Title: Homo sapiens TPRA1, Transmembrane protein adipocyte-associated 1

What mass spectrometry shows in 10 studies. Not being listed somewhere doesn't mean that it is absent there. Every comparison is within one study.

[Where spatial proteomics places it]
Golgi apparatus, including endosome and lysosome  MCF7 cells, NCI-H322 cells
plasma membrane  THP-1 cells

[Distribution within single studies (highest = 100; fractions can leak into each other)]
SUM149PT cells 100, MDA-MB-157 cells 93, BT-20 cells 93, HCC1143 cells 78, down to MCF7 cells 56
COG-LL-394h cells 100, MHH-CALL-4 cells 88, 380 cells 83, COG-LL-355h cells 78, down to MOLT-14 cells 41
fractions of MDA-MB-231 cells: motile vesicles 100, large extracellular vesicles 88, blebbisomes 50, small extracellular vesicles 43

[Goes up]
cultured human cells (FamB set); Torin plus ATR inhibitor vs Torin alone: 1.8-fold (n=4)
human HFFF-TERT fibroblasts, cell-surface glycoprotein enrichment; vaccinia virus infection (18 h) vs mock: 1.8-fold (n=2)

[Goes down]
migrasomes purified from human 786-O renal carcinoma cells; ITM2B knockdown vs control: 1.7-fold (n=3)
human HEK293T cells; MARCHF6 knockout vs non-targeting control: 1.6-fold (n=3)

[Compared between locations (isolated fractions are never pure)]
extracellular vesicles from human MDA-MB-231 breast cancer cells; MoVes vs small EVs: 2.4-fold higher (n=3)

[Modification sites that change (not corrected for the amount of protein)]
Y312 tyrosine phosphorylation (Q86W33): human TMD8 B-cell lymphoma cells expressing analog-sensitive CSK-T266G; 3-IB-PP1 (15 min) vs DMSO: 2.6-fold higher (n=2)
Y312 tyrosine phosphorylation (Q86W33): human TMD8 B-cell lymphoma cells expressing analog-sensitive CSK-T266G; 3-IB-PP1 (120 min) vs DMSO: 1.7-fold higher (n=2)